Escherichia coli fucR – L-fucose operon activator

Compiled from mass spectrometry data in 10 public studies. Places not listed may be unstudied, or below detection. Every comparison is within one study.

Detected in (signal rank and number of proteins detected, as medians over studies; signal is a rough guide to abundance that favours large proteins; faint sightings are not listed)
* cultured cells	rank 1200 of 2300 (6 studies, 850 to 1800)
* cultured cells (Escherichia coli with Escherichia virus T7)	rank 1600 of 2700 (1 study)

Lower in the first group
* aerobic vs anaerobic growth, wild type, in Escherichia coli K-12 MG1655 cells grown in MOPS glucose minimal medium: 1.6x (n=3)
* nitroxoline-resistant mutant M1 vs wild type, in Escherichia coli ATCC 25922 grown to early stationary phase in Mueller-Hinton broth: 1.6x (n=4)
* nitroxoline-resistant mutant M7 vs wild type, in Escherichia coli ATCC 25922 grown to early stationary phase in Mueller-Hinton broth: 1.8x (n=4)
* tolC ybjP double deletion vs wild type, stationary phase, in Escherichia coli BW25113 cells grown in Mueller Hinton broth, stationary phase: 10x (n=3)

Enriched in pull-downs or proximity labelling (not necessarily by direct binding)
* DXPS pull-down vs blank control, in pull-downs from Escherichia coli MG1655 lysate with His-tag immobilized DXPS: quantified only in DXPS bait (n=3, technical repeats)